Rattus norvegicus Azgp1 (Zinc-alpha-2-glycoprotein)

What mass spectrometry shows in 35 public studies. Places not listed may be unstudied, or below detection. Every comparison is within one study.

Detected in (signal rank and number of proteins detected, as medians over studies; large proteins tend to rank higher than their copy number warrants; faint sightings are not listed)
  blood serum  no. 120 of 660 (2 studies, 61 to 170)
  blood plasma  no. 89 of 230 (3 studies, 87 to 130)
  saliva  no. 160 of 360 (1 study)
  cerebrospinal fluid  no. 190 of 480 (1 study)
  bronchoalveolar lavage fluid  no. 280 of 470 (1 study)
  intestinal fluid  no. 300 of 480 (1 study)
  urine  no. 710 of 1900 (1 study)
  lung  no. 1800 of 7600 (2 studies, 1500 to 2100)
  right atrium  no. 1900 of 5700 (1 study)
  left atrium  no. 1900 of 5600 (1 study)
  testis  no. 1500 of 2800 (1 study)
  left ventricle  no. 2200 of 5400 (1 study)
  neurointermediate lobe of pituitary  no. 2600 of 7400 (2 studies, 2300 to 2900)
  right ventricle  no. 2300 of 5300 (1 study)
  liver  no. 1900 of 3500 (9 studies, middle half 1500 to 2200)
  heart  no. 2300 of 4400 (5 studies, 1200 to 4000)
  kidney  no. 3000 of 6200 (4 studies, 1600 to 3900)
  heart left ventricle  no. 2300 of 3600 (2 studies, 2200 to 2400)
  submandibular gland  no. 2700 of 4700 (1 study)
  kidney tubules  no. 3800 of 5900 (1 study)
  heart primordium  no. 4800 of 7200 (1 study)

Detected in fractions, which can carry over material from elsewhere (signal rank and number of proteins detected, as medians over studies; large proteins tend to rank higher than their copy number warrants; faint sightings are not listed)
  urine, extracellular vesicles  no. 110 of 410 (1 study)

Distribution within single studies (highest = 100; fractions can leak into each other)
  lung 100, kidney 55, skeletal muscle 44, testis 20

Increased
  4 h after 13.5 min ischemia-reperfusion vs early time point, without preconditioning [left ventricular myocardium of adult male Sprague-Dawley rats]: 2.3× (n=8)
  3 h after oleic acid vs before treatment [lung tissue of rats]: 4.3× (n=3)
  6 h after oleic acid vs before treatment [lung tissue of rats]: 3.7× (n=3)
  24 h after oleic acid vs before treatment [lung tissue of rats]: 1.9× (n=3)
  cryoapplication spinal cord injury site vs intact (15 h) [spinal cord of adult Sprague-Dawley rats]: 9.4× (n=2)

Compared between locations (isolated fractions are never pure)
  defect callus with scaffold vs contralateral bone, non-diabetic rats, 21 days [femoral bone tissue of rats]: 1.6× higher (n=4)
  defect callus with scaffold vs contralateral bone, diabetic rats, 21 days [femoral bone tissue of rats]: 1.7× higher (n=4)
  lung vs kidney [Rattus norvegicus]: 1.7× higher (n=4)